## Bacillus subtilis yeeB (Putative ATP-dependent helicase YeeB) [O34469]

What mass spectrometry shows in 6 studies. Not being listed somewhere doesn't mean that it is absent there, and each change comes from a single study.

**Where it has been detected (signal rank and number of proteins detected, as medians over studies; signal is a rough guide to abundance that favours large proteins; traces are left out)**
pellicle biofilm: rank 840 of 2500 (1 study)
cultured cells: rank 700 of 1700 (5 studies, 520 to 920)

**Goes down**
3% ethanol (60 min) vs untreated [Bacillus subtilis PY79 wild-type cells]: 1.5× (n=3)
3% ethanol (60 min) vs untreated, in stressosome deletion strain [Bacillus subtilis PY79 cells with clean deletion of rsbRA-rsbS and all other stressosome components]: 1.6× (n=3)
3% ethanol (60 min) vs untreated, in rsbRA/rsbS stop-codon strain [Bacillus subtilis PY79 cells with stop codons in rsbRA and rsbS and deletion of other stressosome components]: 2.1× (n=3)
60 min at 54 °C vs before heat shock, ymcA deletion [Bacillus subtilis cultures grown in LB medium at 37 °C]: 2× (n=3)